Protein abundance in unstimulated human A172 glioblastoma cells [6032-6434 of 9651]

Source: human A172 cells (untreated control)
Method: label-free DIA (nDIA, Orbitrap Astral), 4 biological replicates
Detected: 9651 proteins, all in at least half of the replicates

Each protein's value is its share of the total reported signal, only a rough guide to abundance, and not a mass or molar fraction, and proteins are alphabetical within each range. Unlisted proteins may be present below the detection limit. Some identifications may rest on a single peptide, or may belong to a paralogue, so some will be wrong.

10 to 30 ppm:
Alpha- and gamma-adaptin-binding protein p34 (AAGAB) [Q6PD74]
ATP-binding cassette sub-family C member 5 (ABCC5) [O15440]
Monoacylglycerol lipase ABHD6 (ABHD6) [Q9BV23]
Actin-related protein 8 (ACTR8) [Q9H981]
Adhesion G-protein coupled receptor G6 (ADGRG6) [Q86SQ4]
Arf-GAP with GTPase, ANK repeat and PH domain-containing protein 1 (AGAP1) [Q9UPQ3]
Protein argonaute-3 (AGO3) [Q9H9G7]
Cytosolic 10-formyltetrahydrofolate dehydrogenase (ALDH1L1) [O75891]
UDP-N-acetylglucosamine transferase subunit ALG13 (ALG13) [Q9NP73]
Dol-P-Man:Man(5)GlcNAc(2)-PP-Dol alpha-1,3-mannosyltransferase (ALG3) [Q92685]
Alpha-ketoglutarate-dependent dioxygenase alkB homolog 7, mitochondrial (ALKBH7) [Q9BT30]
Protein AMN1 homolog (AMN1) [Q8IY45]
Ankyrin repeat domain-containing protein 13D (ANKRD13D) [Q6ZTN6]
Ankyrin repeat domain-containing protein 16 (ANKRD16) [Q6P6B7]
Ankyrin repeat domain-containing protein 27 (ANKRD27) [Q96NW4]
AP-4 complex subunit mu-1 (AP4M1) [O00189]
AP-5 complex subunit sigma-1 (AP5S1) [Q9NUS5]
Amyloid-beta A4 precursor protein-binding family A member 1 (APBA1) [Q02410]
Adenomatous polyposis coli protein (APC) [P25054]
Rho GTPase-activating protein 21 (ARHGAP21) [Q5T5U3]
Rho GTPase-activating protein 23 (ARHGAP23) [Q9P227]
Rho GTPase-activating protein 28 (ARHGAP28) [Q9P2N2]
Rho GTPase-activating protein 32 (ARHGAP32) [A7KAX9]
Rho GDP-dissociation inhibitor 2 (ARHGDIB) [P52566]
Armadillo repeat-containing protein 5 (ARMC5) [Q96C12]
Ankyrin repeat and SOCS box protein 3 (ASB3) [Q9Y575]
Histone-lysine N-methyltransferase ASH1L (ASH1L) [Q9NR48]
Autophagy-related protein 2 homolog B (ATG2B) [Q96BY7]
Atrophin-1 (ATN1) [P54259]
Phospholipid-transporting ATPase IH (ATP11A) [P98196]
Phospholipid-transporting ATPase IG (ATP11C) [Q8NB49]
ATP synthase F(0) complex subunit C2, mitochondrial (ATP5MC2) [Q06055]
Attractin (ATRN) [O75882]
Methylglutaconyl-CoA hydratase, mitochondrial (AUH) [Q13825]
Beta-1,4-galactosyltransferase 7 (B4GALT7) [Q9UBV7]
Breast cancer anti-estrogen resistance protein 3 (BCAR3) [O75815]
B-cell CLL/lymphoma 9-like protein (BCL9L) [Q86UU0]
Beclin-1 (BECN1) [Q14457]
Biogenesis of lysosome-related organelles complex 1 subunit 4 (BLOC1S4) [Q9NUP1]
BLOC-1-related complex subunit 7 (BORCS7) [Q96B45]
Bisphosphoglycerate mutase (BPGM) [P07738]
BTB/POZ domain-containing protein 2 (BTBD2) [Q9BX70]
Biotinidase (BTD) [P43251]
F-box/WD repeat-containing protein 1A (BTRC) [Q9Y297]
UPF0711 protein C18orf21 (C18orf21) [Q32NC0]
Protein C19orf12 (C19orf12) [Q9NSK7]
UPF0538 protein C2orf76 (C2orf76) [Q3KRA6]
UPF0669 protein C6orf120 (C6orf120) [Q7Z4R8]
Uncharacterized protein C6orf47 (C6orf47) [O95873]
Calcium/calmodulin-dependent protein kinase kinase 2 (CAMKK2) [Q96RR4]
Guided entry of tail-anchored proteins factor CAMLG (CAMLG) [P49069]
Coiled-coil domain-containing protein 117 (CCDC117) [Q8IWD4]
Coiled-coil domain-containing protein 71L (CCDC71L) [Q8N9Z2]
Cyclin-L1 (CCNL1) [Q9UK58]
CD70 antigen (CD70) [P32970]
Codanin-1 (CDAN1) [Q8IWY9]
Cdc42 effector protein 5 (CDC42EP5) [Q6NZY7]
Cell division cycle-associated protein 2 (CDCA2) [Q69YH5]
Cell division cycle-associated protein 3 (CDCA3) [Q99618]
CDK5 regulatory subunit-associated protein 2 (CDK5RAP2) [Q96SN8]
Cadherin EGF LAG seven-pass G-type receptor 1 (CELSR1) [Q9NYQ6]
Cadherin EGF LAG seven-pass G-type receptor 2 (CELSR2) [Q9HCU4]
Centromere protein M (CENPM) [Q9NSP4]
Centromere protein V (CENPV) [Q7Z7K6]
Chondroitin sulfate synthase 2 (CHPF) [Q8IZ52]
Cytoskeleton-associated protein 2-like (CKAP2L) [Q8IYA6]
Chemokine-like factor (CKLF) [Q9UBR5]
Dual specificity protein kinase CLK2 (CLK2) [P49760]
Calmin (CLMN) [Q96JQ2]
Battenin (CLN3) [Q13286]
Calsyntenin-2 (CLSTN2) [Q9H4D0]
Calponin-1 (CNN1) [P51911]
Metal transporter CNNM3 (CNNM3) [Q8NE01]
CCR4-NOT transcription complex subunit 4 (CNOT4) [O95628]
CCR4-NOT transcription complex subunit 6-like (CNOT6L) [Q96LI5]
Cytochrome c oxidase assembly factor 1 homolog (COA1) [Q9GZY4]
Cytochrome c oxidase assembly factor 4 homolog, mitochondrial (COA4) [Q9NYJ1]
Collagen alpha-1(II) chain (COL2A1) [P02458]
COMM domain-containing protein 6 (COMMD6) [Q7Z4G1]
Ubiquinone biosynthesis monooxygenase COQ6, mitochondrial (COQ6) [Q9Y2Z9]
NADPH-dependent 3-demethoxyubiquinone 3-hydroxylase, mitochondrial (COQ7) [Q99807]
Cytochrome c oxidase assembly protein COX14 (COX14) [Q96I36]
Protein CREG1 (CREG1) [O75629]
CREB-regulated transcription coactivator 3 (CRTC3) [Q6UUV7]
CBP80/20-dependent translation initiation factor (CTIF) [O43310]
Cytochrome b5 reductase 4 (CYB5R4) [Q7L1T6]
D-2-hydroxyglutarate dehydrogenase, mitochondrial (D2HGDH) [Q8N465]
Death-associated protein kinase 1 (DAPK1) [P53355]
Death domain-associated protein 6 (DAXX) [Q9UER7]
Serine/threonine-protein kinase DCLK1 (DCLK1) [O15075]
Phospholipase DDHD1 (DDHD1) [Q8NEL9]
Probable ATP-dependent RNA helicase DHX34 (DHX34) [Q14147]
Probable ATP-dependent RNA helicase DHX35 (DHX35) [Q9H5Z1]
Dickkopf-related protein 3 (DKK3) [Q9UBP4]
ATP synthase subunit s, mitochondrial (DMAC2L) [Q99766]
DNA replication ATP-dependent helicase/nuclease DNA2 (DNA2) [P51530]
UDP-N-acetylglucosamine--dolichyl-phosphate N-acetylglucosaminephosphotransferase (DPAGT1) [Q9H3H5]
Dual serine/threonine and tyrosine protein kinase (DSTYK) [Q6XUX3]
Dystrobrevin alpha (DTNA) [Q9Y4J8]
tRNA-uridine aminocarboxypropyltransferase 2 (DTWD2) [Q8NBA8]
Segment polarity protein dishevelled homolog DVL-3 (DVL3) [Q92997]
Cytoplasmic dynein 2 intermediate chain 2 (DYNC2I2) [Q96EX3]
Dual specificity tyrosine-phosphorylation-regulated kinase 1A (DYRK1A) [Q13627]
ELL-associated factor 1 (EAF1) [Q96JC9]
EEF1A lysine methyltransferase 4 (EEF1AKMT4) [P0DPD7]
Peroxisomal bifunctional enzyme (EHHADH) [Q08426]
Echinoderm microtubule-associated protein-like 1 (EML1) [O00423]
Glutamate-rich protein 1 (ERICH1) [Q86X53]
Embryonic testis differentiation protein homolog B (ETDB/ETDA) [P0DPP9]
Protein C-ets-1 (ETS1) [P14921]
Fatty acid desaturase 3 (FADS3) [Q9Y5Q0]
Serine protease FAM111A (FAM111A) [Q96PZ2]
Protein FAM117B (FAM117B) [Q6P1L5]
Protein FAM133A (FAM133A) [Q8N9E0]
Tumor necrosis factor receptor superfamily member 6 (FAS) [P25445]
Fibulin-1 (FBLN1) [P23142]
Fibrosin-1-like protein (FBRSL1) [Q9HCM7]
F-box/LRR-repeat protein 20 (FBXL20) [Q96IG2]
F-box/SPRY domain-containing protein 1 (FBXO45) [P0C2W1]
F-box/WD repeat-containing protein 8 (FBXW8) [Q8N3Y1]
Tyrosine-protein kinase Fer (FER) [P16591]
FGFR1 oncogene partner 2 (FGFR1OP2) [Q9NVK5]
FHF complex subunit HOOK-interacting protein 1B (FHIP1B) [Q8N612]
FH1/FH2 domain-containing protein 3 (FHOD3) [Q2V2M9]
Polyphosphoinositide phosphatase (FIG4) [Q92562]
Fibronectin (FN1) [P02751]
Forkhead box protein P1 (FOXP1) [Q9H334]
Forkhead box protein P4 (FOXP4) [Q8IVH2]
FERM domain-containing protein 6 (FRMD6) [Q96NE9]
40S small subunit processome assembly factor 1 (FSAF1) [Q8NDD1]
GA-binding protein subunit beta-1 (GABPB1) [Q06547]
Polypeptide N-acetylgalactosaminyltransferase 12 (GALNT12) [Q8IXK2]
GAS2-like protein 1 (GAS2L1) [Q99501]
Glutamyl-tRNA(Gln) amidotransferase subunit C, mitochondrial (GATC) [O43716]
Gap junction alpha-1 protein (GJA1) [P17302]
G kinase-anchoring protein 1 (GKAP1) [Q5VSY0]
Glucocorticoid-induced transcript 1 protein (GLCCI1) [Q86VQ1]
Glycerol-3-phosphate acyltransferase 1, mitochondrial (GPAM) [Q9HCL2]
Glycerol-3-phosphate dehydrogenase [NAD(+)], cytoplasmic (GPD1) [P21695]
G protein-coupled receptor kinase 6 (GRK6) [P43250]
Translation factor GUF1, mitochondrial (GUF1) [Q8N442]
Histone H3.3 (H3-3A) [P84243]
HAUS augmin-like complex subunit 2 (HAUS2) [Q9NVX0]
Histone deacetylase 4 (HDAC4) [P56524]
Holliday junction recognition protein (HJURP) [Q8NCD3]
Hexokinase-2 (HK2) [P52789]
Non-histone chromosomal protein HMG-17 (HMGN2) [P05204]
Protein-S-isoprenylcysteine O-methyltransferase (ICMT) [O60725]
Intraflagellar transport protein 172 homolog (IFT172) [Q9UG01]
Intraflagellar transport protein 20 homolog (IFT20) [Q8IY31]
Intraflagellar transport protein 56 (IFT56) [A0AVF1]
Intraflagellar transport protein 57 homolog (IFT57) [Q9NWB7]
Intraflagellar transport protein 81 homolog (IFT81) [Q8WYA0]
Intraflagellar transport protein 88 homolog (IFT88) [Q13099]
Insulin-like growth factor-binding protein 3 (IGFBP3) [P17936]
Insulin-like growth factor-binding protein 7 (IGFBP7) [Q16270]
Interleukin-17 receptor A (IL17RA) [Q96F46]
Interleukin-6 receptor subunit beta (IL6ST) [P40189]
Inner centromere protein (INCENP) [Q9NQS7]
Inhibitor of growth protein 3 (ING3) [Q9NXR8]
INO80 complex subunit C (INO80C) [Q6PI98]
Insulin receptor (INSR) [P06213]
Integrator complex subunit 2 (INTS2) [Q9H0H0]
IQCJ-SCHIP1 readthrough transcript protein (IQCJ-SCHIP1) [B3KU38]
Integrin alpha-7 (ITGA7) [Q13683]
Integral membrane protein 2B (ITM2B) [Q9Y287]
Integral membrane protein 2C (ITM2C) [Q9NQX7]
Probable JmjC domain-containing histone demethylation protein 2C (JMJD1C) [Q15652]
Histone acetyltransferase KAT2A (KAT2A) [Q92830]
Histone acetyltransferase KAT5 (KAT5) [Q92993]
Katanin p60 ATPase-containing subunit A-like 1 (KATNAL1) [Q9BW62]
Calcium-activated potassium channel subunit alpha-1 (KCNMA1) [Q12791]
BTB/POZ domain-containing adapter for CUL3-mediated RhoA degradation protein 3 (KCTD10) [Q9H3F6]
BTB/POZ domain-containing protein KCTD5 (KCTD5) [Q9NXV2]
Lysine-specific demethylase 5A (KDM5A) [P29375]
Lysine-specific demethylase 5C (KDM5C) [P41229]
Lysine-specific demethylase 5D (KDM5D) [Q9BY66]
KH homology domain-containing protein 4 (KHDC4) [Q7Z7F0]
Uncharacterized protein KIAA0930 (KIAA0930) [Q6ICG6]
Uncharacterized protein KIAA1671 (KIAA1671) [Q9BY89]
Kelch-like protein 11 (KLHL11) [Q9NVR0]
Keratin, type II cytoskeletal 2 epidermal (KRT2) [P35908]
Keratin, type II cytoskeletal 5 (KRT5) [P13647]
EKC/KEOPS complex subunit LAGE3 (LAGE3) [Q14657]
LIM domain kinase 1 (LIMK1) [P53667]
Phosphatidate phosphatase LPIN2 (LPIN2) [Q92539]
Ligand-dependent nuclear receptor-interacting factor 1 (LRIF1) [Q5T3J3]
Low-density lipoprotein receptor-related protein 10 (LRP10) [Q7Z4F1]
Leucine-zipper-like transcriptional regulator 1 (LZTR1) [Q8N653]
Beta-mannosidase (MANBA) [O00462]
MARVEL domain-containing protein 1 (MARVELD1) [Q9BSK0]
Methyl-CpG-binding domain protein 4 (MBD4) [O95243]
Membrane-bound glycerophospholipid O-acyltransferase 2 (MBOAT2) [Q6ZWT7]
Malonyl-CoA-acyl carrier protein transacylase, mitochondrial (MCAT) [Q8IVS2]
Induced myeloid leukemia cell differentiation protein Mcl-1 (MCL1) [Q07820]
Calcium uniporter regulatory subunit MCUb, mitochondrial (MCUB) [Q9NWR8]
Mitochondrial calcium uniporter regulator 1 (MCUR1) [Q96AQ8]
Mediator of RNA polymerase II transcription subunit 19 (MED19) [A0JLT2]
Mediator of RNA polymerase II transcription subunit 31 (MED31) [Q9Y3C7]
Mediator of RNA polymerase II transcription subunit 8 (MED8) [Q96G25]
Maternal embryonic leucine zipper kinase (MELK) [Q14680]
Protein N-lysine methyltransferase METTL21A (METTL21A) [Q8WXB1]
tRNA N(3)-cytidine methyltransferase METTL2A (METTL2A) [Q96IZ6]
Protein-L-histidine N-pros-methyltransferase (METTL9) [Q9H1A3]
RNA-binding protein MEX3D (MEX3D) [Q86XN8]
Muskelin (MKLN1) [Q9UL63]
Large ribosomal subunit protein uL30m (MRPL30) [Q8TCC3]
RNA-binding protein Musashi homolog 1 (MSI1) [O43347]
Male-specific lethal 1 homolog (MSL1) [Q68DK7]
Transcription termination factor 4, mitochondrial (MTERF4) [Q7Z6M4]
Unconventional myosin-If (MYO1F) [O00160]
Mitotic-spindle organizing protein 1 (MZT1) [Q08AG7]
N-alpha-acetyltransferase 16, NatA auxiliary subunit (NAA16) [Q6N069]
NGFI-A-binding protein 2 (NAB2) [Q15742]
N-acylneuraminate-9-phosphatase (NANP) [Q8TBE9]
Neuron navigator 3 (NAV3) [Q8IVL0]
Condensin-2 complex subunit H2 (NCAPH2) [Q6IBW4]
Nuclear receptor coactivator 6 (NCOA6) [Q14686]
Bifunctional heparan sulfate N-deacetylase/N-sulfotransferase 1 (NDST1) [P52848]
NADH dehydrogenase [ubiquinone] 1 subunit C1, mitochondrial (NDUFC1) [O43677]
Nebulette (NEBL) [O76041]
Neugrin (NGRN) [Q9NPE2]
NHS-like protein 1 (NHSL1) [Q5SYE7]
Neuroligin-1 (NLGN1) [Q8N2Q7]
Nucleolar protein 3 (NOL3) [O60936]
Nucleolar protein 8 (NOL8) [Q76FK4]
Probable aminopeptidase NPEPL1 (NPEPL1) [Q8NDH3]
Nuclear receptor subfamily 2 group F member 6 (NR2F6) [P10588]
Iron-sulfur cluster transfer protein NUBPL (NUBPL) [Q8TB37]
2-oxoglutarate and iron-dependent oxygenase domain-containing protein 3 (OGFOD3) [Q6PK18]
Noelin-2 (OLFM2) [O95897]
Optic atrophy 3 protein (OPA3) [Q9H6K4]
Oligophrenin-1 (OPHN1) [O60890]
Olfactory receptor 52K2 (OR52K2) [Q8NGK3]
Oxysterol-binding protein 2 (OSBP2) [Q969R2]
Oxysterol-binding protein-related protein 1 (OSBPL1A) [Q9BXW6]
Osteopetrosis-associated transmembrane protein 1 (OSTM1) [Q86WC4]
Phosphofurin acidic cluster sorting protein 2 (PACS2) [Q86VP3]
Pantothenate kinase 1 (PANK1) [Q8TE04]
Pantothenate kinase 2, mitochondrial (PANK2) [Q9BZ23]
Protein mono-ADP-ribosyltransferase PARP10 (PARP10) [Q53GL7]
Poly [ADP-ribose] polymerase 2 (PARP2) [Q9UGN5]
Paired box protein Pax-7 (PAX7) [P23759]
Protocadherin beta-8 (PCDHB8) [Q9UN66]
Protocadherin gamma-C5 (PCDHGC5) [Q9Y5F6]
mRNA (2'-O-methyladenosine-N(6)-)-methyltransferase (PCIF1) [Q9H4Z3]
3',5'-cyclic-AMP phosphodiesterase 4D (PDE4D) [Q08499]
PDZ and LIM domain protein 3 (PDLIM3) [Q53GG5]
Plasmanylethanolamine desaturase 1 (PEDS1) [A5PLL7]
6-phosphofructo-2-kinase/fructose-2,6-bisphosphatase 3 (PFKFB3) [Q16875]
PHD finger protein 20-like protein 1 (PHF20L1) [A8MW92]
Pleckstrin homology-like domain family A member 1 (PHLDA1) [Q8WV24]
Progesterone-induced-blocking factor 1 (PIBF1) [Q8WXW3]
PRKCA-binding protein (PICK1) [Q9NRD5]
Putative PIP5K1A and PSMD4-like protein (PIPSL) [A2A3N6]
Polycystin-2 (PKD2) [Q13563]
cAMP-dependent protein kinase inhibitor gamma (PKIG) [Q9Y2B9]
Serine/threonine-protein kinase N3 (PKN3) [Q6P5Z2]
Homeobox protein PKNOX2 (PKNOX2) [Q96KN3]
Pleckstrin homology domain-containing family A member 5 (PLEKHA5) [Q9HAU0]
Pleckstrin homology domain-containing family F member 1 (PLEKHF1) [Q96S99]
Patatin-like phospholipase domain-containing protein 7 (PNPLA7) [Q6ZV29]
DNA polymerase subunit gamma-1 (POLG) [P54098]
DNA polymerase subunit gamma-2 (POLG2) [Q9UHN1]
DNA polymerase kappa (POLK) [Q9UBT6]
Inositol hexakisphosphate and diphosphoinositol-pentakisphosphate kinase 1 (PPIP5K1) [Q6PFW1]
Lysosomal thioesterase PPT2 (PPT2) [Q9UMR5]
Melanoma antigen preferentially expressed in tumors (PRAME) [P78395]
5'-AMP-activated protein kinase catalytic subunit alpha-2 (PRKAA2) [P54646]
Proline-rich protein 3 (PRR3) [P79522]
Prostamide/prostaglandin F synthase (PRXL2B) [Q8TBF2]
Peroxiredoxin-like 2C (PRXL2C) [Q7RTV5]
Proteasome assembly chaperone 4 (PSMG4) [Q5JS54]
Pseudouridylate synthase PUS7L (PUS7L) [Q9H0K6]
Poliovirus receptor (PVR) [P15151]
Pyridine nucleotide-disulfide oxidoreductase domain-containing protein 2 (PYROXD2) [Q8N2H3]
R3H domain-containing protein 1 (R3HDM1) [Q15032]
Ras-related protein Rab-11A (RAB11A) [P62491]
Ras-related protein Rab-24 (RAB24) [Q969Q5]
DNA repair protein RAD51 homolog 3 (RAD51C) [O43502]
Ral GTPase-activating protein subunit alpha-1 (RALGAPA1) [Q6GYQ0]
Ras-specific guanine nucleotide-releasing factor RalGPS2 (RALGPS2) [Q86X27]
RNA guanine-N7 methyltransferase-activating subunit-like protein (RAMACL) [A0A3B3IU46]
Ran guanine nucleotide release factor (RANGRF) [Q9HD47]
RNA-binding protein 6 (RBM6) [P78332]
RNA binding motif protein, X-linked-like-1 (RBMXL1) [Q96E39]
CAAX prenyl protease 2 (RCE1) [Q9Y256]
ATP-dependent DNA helicase Q4 (RECQL4) [O94761]
Proto-oncogene c-Rel (REL) [Q04864]
DNA-binding protein REPIN1 (REPIN1) [Q9BWE0]
Serine/threonine-protein kinase RIO3 (RIOK3) [O14730]
E3 ubiquitin-protein ligase RNF167 (RNF167) [Q9H6Y7]
E3 ubiquitin-protein ligase RNF170 (RNF170) [Q96K19]
Protein rogdi homolog (ROGDI) [Q9GZN7]
Ribosomal RNA processing protein 36 homolog (RRP36) [Q96EU6]
Radical S-adenosyl methionine domain-containing protein 1, mitochondrial (RSAD1) [Q9HA92]
Lysine-specific demethylase RSBN1L (RSBN1L) [Q6PCB5]
Thialysine N-epsilon-acetyltransferase (SAT2) [Q96F10]
Selenocysteine insertion sequence-binding protein 2-like (SECISBP2L) [Q93073]
Selenoprotein S (SELENOS) [Q9BQE4]
Semaphorin-6D (SEMA6D) [Q8NFY4]
Seizure 6-like protein 2 (SEZ6L2) [Q6UXD5]
SH3 domain-binding protein 2 (SH3BP2) [P78314]
E3 ubiquitin-protein ligase SIAH1 (SIAH1) [Q8IUQ4]
SID1 transmembrane family member 2 (SIDT2) [Q8NBJ9]
Histone RNA hairpin-binding protein (SLBP) [Q14493]
Proton-coupled zinc antiporter SLC30A9, mitochondrial (SLC30A9) [Q6PML9]
Zinc transporter ZIP11 (SLC39A11) [Q8N1S5]
Equilibrative nucleobase transporter 1 (SLC43A3) [Q8NBI5]
Lysosomal proton-coupled steroid conjugate and bile acid symporter SLC46A3 (SLC46A3) [Q7Z3Q1]
Solute carrier family 66 member 3 (SLC66A3) [Q8N755]
SLIT and NTRK-like protein 5 (SLITRK5) [O94991]
Sphingomyelin phosphodiesterase (SMPD1) [P17405]
Cyclic GMP-AMP phosphodiesterase SMPDL3A (SMPDL3A) [Q92484]
Smad nuclear-interacting protein 1 (SNIP1) [Q8TAD8]
Sorting nexin-11 (SNX11) [Q9Y5W9]
Protein phosphatase Slingshot homolog 2 (SSH2) [Q76I76]
Suppressor of tumorigenicity 7 protein (ST7) [Q9NRC1]
STEAP1 protein (STEAP1) [Q9UHE8]
STING ER exit protein (STEEP1) [Q9H5V9]
Serine/threonine-protein kinase 11-interacting protein (STK11IP) [Q8N1F8]
Syntaxin-1B (STX1B) [P61266]
Sulfite oxidase, mitochondrial (SUOX) [P51687]
Transcription factor SPT20 homolog (SUPT20H) [Q8NEM7]
Synaptotagmin-1 (SYT1) [P21579]
TGF-beta-activated kinase 1 and MAP3K7-binding protein 2 (TAB2) [Q9NYJ8]
Transcription initiation factor TFIID subunit 10 (TAF10) [Q12962]
Transcription initiation factor TFIID subunit 6 (TAF6) [P49848]
Transcription initiation factor TFIID subunit 8 (TAF8) [Q7Z7C8]
Transcription initiation factor TFIID subunit 9B (TAF9B) [Q9HBM6]
Transport and Golgi organization protein 6 homolog (TANGO6) [Q9C0B7]
Protein TASOR 2 (TASOR2) [Q5VWN6]
TRPM8 channel-associated factor 2 (TCAF2) [A6NFQ2]
Transcription elongation factor A protein-like 3 (TCEAL3) [Q969E4]
Transcription factor 20 (TCF20) [Q9UGU0]
T-complex protein 11-like protein 2 (TCP11L2) [Q8N4U5]
Transcription elongation factor, mitochondrial (TEFM) [Q96QE5]
Terminal nucleotidyltransferase 4B (TENT4B) [Q8NDF8]
Testis-expressed protein 30 (TEX30) [Q5JUR7]
TCF3 fusion partner (TFPT) [P0C1Z6]
TIMELESS-interacting protein (TIPIN) [Q9BVW5]
Tight junction-associated protein 1 (TJAP1) [Q5JTD0]
Serine/threonine-protein kinase tousled-like 1 (TLK1) [Q9UKI8]
Transmembrane protein 104 (TMEM104) [Q8NE00]
Transmembrane protein 132A (TMEM132A) [Q24JP5]
Transmembrane protein 135 (TMEM135) [Q86UB9]
Transmembrane protein 223 (TMEM223) [A0PJW6]
Membralin (TMEM259) [Q4ZIN3]
DGAT1/2-independent enzyme synthesizing storage lipids (TMEM68) [Q96MH6]
Trinucleotide repeat-containing gene 6B protein (TNRC6B) [Q9UPQ9]
DNA topoisomerase 3-alpha (TOP3A) [Q13472]
DNA topoisomerase 2-binding protein 1 (TOPBP1) [Q92547]
Tumor protein p63-regulated gene 1-like protein (TPRG1L) [Q5T0D9]
Protein-tyrosine sulfotransferase 1 (TPST1) [O60507]
TraB domain-containing protein (TRABD) [Q9H4I3]
Trafficking protein particle complex subunit 2 (TRAPPC2/TRAPPC2B) [P0DI81]
Trafficking protein particle complex subunit 6A (TRAPPC6A) [O75865]
Trafficking protein particle complex subunit 6B (TRAPPC6B) [Q86SZ2]
Trafficking protein particle complex subunit 9 (TRAPPC9) [Q96Q05]
Tripartite motif-containing protein 46 (TRIM46) [Q7Z4K8]
tRNA dimethylallyltransferase (TRIT1) [Q9H3H1]
tRNA:m(4)X modification enzyme TRM13 homolog (TRMT13) [Q9NUP7]
tRNA (adenine(58)-N(1))-methyltransferase catalytic subunit TRMT61A (TRMT61A) [Q96FX7]
Hamartin (TSC1) [Q92574]
tRNA-splicing endonuclease subunit Sen2 (TSEN2) [Q8NCE0]
tRNA-splicing endonuclease subunit Sen54 (TSEN54) [Q7Z6J9]
Tubby-related protein 3 (TULP3) [O75386]
Speckle targeted PIP5K1A-regulated poly(A) polymerase (TUT1) [Q9H6E5]
Ubiquitin-like protein 7 (UBL7) [Q96S82]
Ceramide glucosyltransferase (UGCG) [Q16739]
Serine/threonine-protein kinase ULK1 (ULK1) [O75385]
Uridine phosphorylase 1 (UPP1) [Q16831]
Cytochrome b-c1 complex subunit 6, mitochondrial (UQCRH) [P07919]
Ubiquitin carboxyl-terminal hydrolase 22 (USP22) [Q9UPT9]
Ubiquitin carboxyl-terminal hydrolase 46 (USP46) [P62068]
Vesicle-associated membrane protein 4 (VAMP4) [O75379]
Vacuolar protein sorting-associated protein 37C (VPS37C) [A5D8V6]
WD repeat and coiled-coil-containing protein (WDCP) [Q9H6R7]
WD repeat-containing protein 7 (WDR7) [Q9Y4E6]
Wee1-like protein kinase (WEE1) [P30291]
Bifunctional 3'-5' exonuclease/ATP-dependent helicase WRN (WRN) [Q14191]
AN1-type zinc finger protein 1 (ZFAND1) [Q8TCF1]
Zinc finger FYVE domain-containing protein 9 (ZFYVE9) [O95405]
Zinc finger protein ZIC 2 (ZIC2) [O95409]
Zinc finger protein 292 (ZNF292) [O60281]
Zinc finger protein 34 (ZNF34) [Q8IZ26]
Zinc finger protein 512 (ZNF512) [Q96ME7]
Zinc finger protein 512B (ZNF512B) [Q96KM6]
Zinc finger protein 629 (ZNF629) [Q9UEG4]
Zinc finger protein 768 (ZNF768) [Q9H5H4]
Zinc finger protein 787 (ZNF787) [Q6DD87]
Zinc finger protein 800 (ZNF800) [Q2TB10]

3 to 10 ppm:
Chromosome transmission fidelity protein 8 homolog (CHTF8) [P0CG13]
Intraflagellar transport protein 70A (IFT70A) [Q86WT1]
Lipase maturation factor 1 (LMF1) [Q96S06]
Large ribosomal subunit protein mL42 (MRPL42) [Q9Y6G3]
Myb-related protein B (MYBL2) [P10244]
DNA-directed RNA polymerase II subunit GRINL1A (POLR2M) [P0CAP2]
Presenilin-1 (PSEN1) [P49768]
Regulator of G-protein signaling 11 (RGS11) [O94810]
Suppressor of IKBKE 1 (SIKE1) [Q9BRV8]
Protein unc-119 homolog A (UNC119) [Q13432]
Vacuolar ATPase assembly protein VMA12 (VMA12) [Q8N511]